## SPP Stromal processing peptidase, chloroplastic, Oryza sativa

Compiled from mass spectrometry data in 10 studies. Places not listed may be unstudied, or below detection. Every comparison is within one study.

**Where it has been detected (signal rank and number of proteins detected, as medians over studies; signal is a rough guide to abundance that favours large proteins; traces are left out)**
seed  #340 of 6000 (1 study)
leaf  #880 of 6800 (6 studies, 320 to 2000)
leaf (Oryza sativa with Magnaporthe oryzae)  #530 of 2300 (1 study)
seedling  #1300 of 4200 (1 study)
cultured cells  #980 of 1900 (1 study)
shoot (Oryza sativa with Rhizoctonia solani)  #1600 of 4300 (1 study)
shoot  #1800 of 4300 (1 study)

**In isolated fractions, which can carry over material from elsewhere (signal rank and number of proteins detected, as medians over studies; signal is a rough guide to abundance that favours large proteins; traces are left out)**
mature grain, starch granules  #240 of 1200 (1 study)

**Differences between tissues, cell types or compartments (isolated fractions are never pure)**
Oryza sativa | seed vs leaf | 9.4× higher (n=3)